**BOLA2B (Uncharacterized protein), Canis lupus [A0A5F4DI76]**

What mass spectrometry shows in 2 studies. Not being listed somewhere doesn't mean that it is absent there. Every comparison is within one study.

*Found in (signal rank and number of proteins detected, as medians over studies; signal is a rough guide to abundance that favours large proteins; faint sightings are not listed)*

MDCK cells (Canis lupus familiaris with Influenza A virus): rank 630 of 1300 (1 study)
SI-6 cells (Canis lupus familiaris with Influenza A virus): rank 670 of 1300 (1 study)
endothelial colony-forming cells: rank 1900 of 7200 (1 study)